== TCDM_06750 – Phosphatidylserine synthase in Trypanosoma cruzi ==

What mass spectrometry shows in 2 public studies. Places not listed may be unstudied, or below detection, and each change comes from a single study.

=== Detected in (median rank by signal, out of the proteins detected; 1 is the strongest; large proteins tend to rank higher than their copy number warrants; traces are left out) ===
* cultured cells [#2400 of 3700 (1 study)]

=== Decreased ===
* metacyclic trypomastigotes vs epimastigotes — Trypanosoma cruzi Sylvio X10 metacyclic trypomastigotes purified from culture vs Trypanosoma cruzi Sylvio X10 epimastigotes from axenic culture — 2.3-fold (n=4)
* amastigotes vs epimastigotes — Trypanosoma cruzi Sylvio X10 amastigotes purified from infected H9-C2 cardiomyocyte cultures vs Trypanosoma cruzi Sylvio X10 epimastigotes from axenic culture — 2.2-fold (n=4)